**Ovis aries LAMA4, Laminin subunit alpha-4**

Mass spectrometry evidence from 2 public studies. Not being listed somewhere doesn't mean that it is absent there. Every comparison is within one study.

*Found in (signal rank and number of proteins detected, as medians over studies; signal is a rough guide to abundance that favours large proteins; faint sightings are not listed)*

liver: rank 2800 of 4800 (1 study)

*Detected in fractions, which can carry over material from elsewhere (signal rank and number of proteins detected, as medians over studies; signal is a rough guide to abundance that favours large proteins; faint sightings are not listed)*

amniotic epithelial cells, culture medium: rank 110 of 2400 (1 study)
amniotic epithelial cells, microvesicle-depleted culture medium: rank 300 of 2100 (1 study)